Phosducin-like protein (PDCL) in Homo sapiens (entries 1 to 160 of 321)

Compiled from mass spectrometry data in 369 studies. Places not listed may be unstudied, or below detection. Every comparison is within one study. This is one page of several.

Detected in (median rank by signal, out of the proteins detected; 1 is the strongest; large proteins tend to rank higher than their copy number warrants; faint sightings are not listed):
MAST109 cells — #1600 of 8700 (1 study)
Mast97 cells — #1800 of 8700 (1 study)
iPSC-derived cardiomyocyte differentiation culture — #1300 of 4400 (1 study)
myoblasts — #1200 of 3400 (1 study)
myoblasts (Homo sapiens with Zika virus) — #1200 of 3300 (1 study)
saliva — #720 of 1000 (1 study)
KCNR cells — #2100 of 8700 (1 study)
HFFF-TERT fibroblasts (Homo sapiens with human cytomegalovirus) — #1800 of 5800 (1 study)
lymphoma cell lines — #2300 of 9100 (1 study)
medulloblastoma tumor — #2300 of 8300 (1 study)
ES-2 cells — #2000 of 4800 (1 study)
QBI-293 cells — #2400 of 7000 (1 study)
coronary artery endothelial cells — #2100 of 4800 (2 studies, 2000 to 2200)
trophectoderm-like cells — #2800 of 8600 (1 study)
HEK293A cells — #2000 of 4400 (1 study)
HCT-15 cells — #2400 of 5900 (2 studies)
neurons — #2400 of 5800 (1 study)
T-REx-293 cells — #3100 of 8900 (1 study)
RH36 cells — #2100 of 4300 (1 study)
A2780 cells — #2800 of 7300 (3 studies, 2400 to 3400)
double-positive cells — #2500 of 5800 (1 study)
iPSC-derived dopaminergic neurons — #3100 of 8800 (1 study)
aortic endothelial cells — #3100 of 8600 (1 study)
HT-29 cells — #3000 of 8300 (4 studies, 2900 to 4300)
telencephalic organoids — #2600 of 5900 (1 study)
MCF-7 cells — #2900 of 7200 (11 studies, middle half 2600 to 4100)
brain endothelial cells — #3200 of 8500 (1 study)
IGROV1 cells — #2500 of 5200 (1 study)
blood outgrowth endothelial cells — #3200 of 8300 (1 study)
NCI-H660 cells — #3400 of 9500 (1 study)
endothelial colony forming cells — #3200 of 8300 (1 study)
cardiac endothelial cells — #3200 of 8400 (1 study)
neural progenitor cells — #3000 of 7300 (3 studies, 2100 to 4800)
HaCaT cells (Homo sapiens with Human alphaherpesvirus 1) — #2900 of 6600 (1 study)
HAP1 cells — #3100 of 7100 (10 studies, middle half 2500 to 3700)
lung endothelial cells — #3400 of 8500 (1 study)
BT-549 cells — #2800 of 5900 (2 studies)
NIH:OVCAR-3 cells — #2600 of 4900 (1 study)
prostate cancer cells — #3600 of 9600 (1 study)
iPSC-derived midbrain dopaminergic neurons — #3100 of 6800 (2 studies, 2100 to 4100)
RD cells — #3300 of 7700 (2 studies, 2800 to 3800)
cerebral organoids — #3300 of 7700 (2 studies, 2200 to 4400)
cancer cell lines — #3200 of 7300 (1 study)
LM2 cells — #3200 of 7400 (1 study)
melanoma cells — #3300 of 7400 (1 study)
hESC-derived organoids — #3200 of 7200 (1 study)
HEK293T cells — #3200 of 7200 (17 studies, middle half 2400 to 3500)
liver endothelial cells — #3500 of 8400 (1 study)
SK-OV-3 cells — #2600 of 4900 (1 study)
urothelial cells (Homo sapiens with BK polyomavirus) — #3300 of 7500 (1 study)
urothelial cells — #3300 of 7500 (1 study)
medulloblastoma — #3400 of 7700 (2 studies, 2300 to 4500)
EA.hy926 cells — #3400 of 7900 (2 studies, 3300 to 3600)
H1299 cells — #3000 of 5900 (2 studies, 2700 to 3300)
MV4-11 cells — #3300 of 7400 (3 studies, 3300 to 5100)
HK-2 cells (Homo sapiens with Severe acute respiratory syndrome coronavirus 2) — #2500 of 4300 (1 study)
brain microvascular endothelial cells — #2700 of 4900 (5 studies, 2400 to 3900)
renal proximal tubular epithelial cells (Homo sapiens with BK polyomavirus) — #3400 of 7500 (1 study)
induced neurons — #3400 of 7600 (3 studies, 3300 to 4800)
dermal microvascular endothelial cells — #3200 of 6700 (2 studies, 3000 to 3500)
SH-SY5Y cells — #3500 of 8000 (10 studies, middle half 3100 to 4300)
renal proximal tubular epithelial cells — #3400 of 7500 (1 study)
iPSC-derived neurons — #3300 of 6900 (3 studies, 3000 to 3400)
induced pluripotent stem cells — #3500 of 7800 (10 studies, middle half 3100 to 3900)
LNCaP cells — #3300 of 6600 (3 studies, 3100 to 4100)
MRC-5 cells — #3100 of 5900 (1 study)
luminal progenitor cells — #3100 of 5800 (1 study)
LPS141 cells — #3300 of 6600 (1 study)
kidney endothelial cells — #3800 of 8500 (1 study)
OVSAHO cells — #2900 of 5000 (1 study)
NCI-H2030 cells — #3200 of 6200 (1 study)
MRC-5 cells (Homo sapiens with Simian adenovirus Y25 with Severe acute respiratory syndrome coronavirus 2) — #3100 of 5900 (1 study)
BE(2)-C cells — #3000 of 5400 (2 studies, 2200 to 3900)
MFM223 and MDA-MB-231 cells — #3400 of 6900 (1 study)
Hs 578T cells — #3000 of 5500 (1 study)
HEK293 Flp-In cells — #3800 of 8400 (1 study)
HUVEC — #3600 of 7500 (4 studies, 2400 to 4200)
SaOS-2 cells — #3000 of 5400 (2 studies, 1800 to 4300)
iPSC-derived macrophages — #3500 of 7200 (2 studies)
CaOV3 cells — #2900 of 5000 (1 study)
AML cells — #3400 of 6600 (1 study)
T24 cells — #3700 of 7700 (2 studies, 3600 to 3800)
K562 cells — #3500 of 6900 (14 studies, middle half 3000 to 3800)
ovarian tumor — #4000 of 8900 (1 study)
HaCaT cells — #3800 of 8400 (3 studies, 2500 to 5000)
iPSC-derived neuronal cells — #3700 of 7600 (1 study)
SNU-387 cells — #3400 of 6300 (2 studies, 3100 to 3600)
SW480 cells — #3800 of 7900 (5 studies, 3000 to 4700)
embryonic stem cells — #3900 of 8100 (4 studies, 3300 to 5700)
HEK293 cells — #3600 of 7100 (26 studies, middle half 2700 to 4400)
cultured breast cell line — #3600 of 6900 (1 study)
neural stem cells — #4000 of 8400 (2 studies, 3500 to 4400)
LNCaP AI cells — #3500 of 6700 (1 study)
MDA-MB-415 cells — #2800 of 4000 (1 study)
differentiated neural progenitor cells — #3300 of 5900 (1 study)
EBC-1 cells — #3600 of 7100 (1 study)
umbilical vein endothelial cells — #3300 of 5900 (3 studies, 2400 to 4000)
JHOC-5 cells — #3600 of 6900 (2 studies, 3200 to 4000)
T47D cells — #3300 of 5700 (4 studies, 2900 to 3900)
AC16 cells — #3500 of 6500 (2 studies, 3300 to 3700)
H460 cells — #3600 of 6500 (1 study)
dermal fibroblasts — #3500 of 6400 (3 studies, 3200 to 5100)
colon organoids — #3600 of 6800 (1 study)
BT-20 cells — #2800 of 4000 (1 study)
T cells — #3000 of 4800 (2 studies, 2700 to 3400)
naive pluripotent stem cells — #2900 of 4300 (1 study)
Ramos cells — #3700 of 6800 (1 study)
U2OS cells — #3900 of 7600 (5 studies, 2400 to 4000)
MD55A3 cells — #3900 of 7700 (1 study)
MCF7 and T47D cells — #3800 of 7400 (1 study)
OPM-2 cells — #4000 of 8100 (1 study)
22Rv1 cells — #3600 of 6700 (3 studies, 3200 to 3900)
Jurkat cells — #3800 of 7500 (8 studies, middle half 3400 to 4300)
Flp-In T-REx 293 cells — #4100 of 8300 (1 study)
HFFF-TERT fibroblasts (Homo sapiens with Human betaherpesvirus 5) — #3900 of 7800 (1 study)
HFFF-TERT fibroblasts — #3700 of 6900 (2 studies, 3600 to 3800)
fibroblasts (Homo sapiens with human cytomegalovirus) — #3600 of 6600 (1 study)
lentoid bodies — #4200 of 8700 (1 study)
iPSC-derived astrocytes — #3700 of 6900 (3 studies, 1200 to 3900)
prostate cancer organoids — #3800 of 7100 (1 study)
KURAMOCHI cells — #3200 of 5100 (1 study)
BT-474 cells — #3400 of 5800 (4 studies, 3000 to 3600)
T-ALL cells — #3900 of 7500 (1 study)
DU145 cells — #3600 of 6200 (2 studies, 3300 to 3800)
A375 cells — #3900 of 7400 (6 studies, 2500 to 4800)
RKO cells — #3800 of 7000 (1 study)
foreskin fibroblasts — #3900 of 7200 (1 study)
THP-1 macrophages — #3400 of 5500 (1 study)
SUM159PT cells — #3500 of 6000 (2 studies, 3300 to 3800)
1321N1 cells — #4800 of 11000 (1 study)
embryoid bodies — #3900 of 7200 (1 study)
PANC-1 cells — #4100 of 7800 (3 studies, 3100 to 5100)
THP-1 cells — #3600 of 6200 (4 studies, 3000 to 4200)
monocyte-derived macrophages — #3500 of 5800 (2 studies, 3200 to 3800)
HFFF-TERT fibroblasts (Homo sapiens with Vaccinia virus) — #3800 of 6900 (2 studies, 3800 to 3900)
iPSC-derived midbrain progenitor cells — #3800 of 6700 (1 study)
SK-N-SH cells (Homo sapiens with Severe acute respiratory syndrome coronavirus 2) — #3200 of 4600 (1 study)
microglia — #3900 of 7200 (1 study)
MDA-MB-231 cells — #3800 of 6800 (10 studies, middle half 3100 to 4500)
PC-3 cells — #4000 of 7200 (4 studies, 3200 to 4500)
SK-N-BE(2) cells — #4100 of 7600 (1 study)
HCT116 cells — #4000 of 7300 (12 studies, middle half 3700 to 4400)
KM12SM cells — #3800 of 6700 (1 study)
LP-1 cells — #4200 of 8100 (1 study)
fibroblasts — #4000 of 7300 (3 studies, 2000 to 5000)
pleura — #3500 of 5500 (1 study)
MelJuSo cells — #3900 of 6700 (1 study)
DLD-1 cells — #4500 of 8900 (3 studies, 3900 to 5400)
vertebra — #3600 of 5700 (1 study)
K029A cells — #3800 of 6300 (1 study)
Flp-In 293 cells — #4200 of 7700 (1 study)
keratinocytes — #3400 of 4900 (1 study)
iPSC-derived cardiomyocytes — #5100 of 11000 (1 study)
HL-60 cells — #3700 of 5600 (2 studies, 3600 to 3800)
AGS cells — #3600 of 5300 (3 studies, 3600 to 4100)
bone marrow mesenchymal stem cells — #4100 of 7100 (1 study)
KBM-7 cells — #4300 of 7500 (1 study)
NALM-6 cells — #4500 of 8100 (1 study)
A549 cells — #4300 of 7500 (11 studies, middle half 3900 to 4500)
choroid plexus organoids — #3900 of 6300 (1 study)